## D-hydantoinase (hyuA) in Streptomyces coelicolor [O69809]

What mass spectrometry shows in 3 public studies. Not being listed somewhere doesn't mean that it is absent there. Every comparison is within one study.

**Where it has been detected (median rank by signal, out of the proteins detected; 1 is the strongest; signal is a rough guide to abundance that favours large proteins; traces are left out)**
* cultured cells  #1000 of 1900 (2 studies, 880 to 1200)

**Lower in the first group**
* strain 2H1I vs wild type — Streptomyces coelicolor colonies grown on SFM agar — quantified only in Wild type (n=3)
* strain 8H1B vs wild type — Streptomyces coelicolor colonies grown on SFM agar — quantified only in Wild type (n=3)
* strain 9H1B vs wild type — Streptomyces coelicolor colonies grown on SFM agar — quantified only in Wild type (n=3)